## Free fatty acids in fasting blood serum of overweight or obese human adolescents before short-term exercise training

Serum was drawn after an overnight fast from overweight or obese adolescents before they began a short supervised exercise programme of ten sessions over five weeks. A targeted mass spectrometry panel measured a small set of non-esterified (free) long-chain fatty acids. Circulating free fatty acids are released mostly from adipose tissue, and raised levels are linked to insulin resistance.

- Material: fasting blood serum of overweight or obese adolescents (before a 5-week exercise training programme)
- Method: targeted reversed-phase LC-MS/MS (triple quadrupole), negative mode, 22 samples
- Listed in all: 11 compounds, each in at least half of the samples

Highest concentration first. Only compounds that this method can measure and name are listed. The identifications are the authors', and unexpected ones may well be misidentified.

rank	compound
1	Oleic acid
2	Palmitic acid
3	Linoleic acid
4	Stearic acid
5	Palmitoleic acid
6	Elaidic acid
7	Linolenic acid
8	Myristic acid
9	DHA
10	Arachidonic acid
11	EPA

Oleic acid ranks first, followed by palmitic and linoleic acids, as expected for fatty acids mobilised from adipose stores during fasting. The omega-3 fatty acids DHA and EPA, together with arachidonic acid, rank near the bottom of the panel.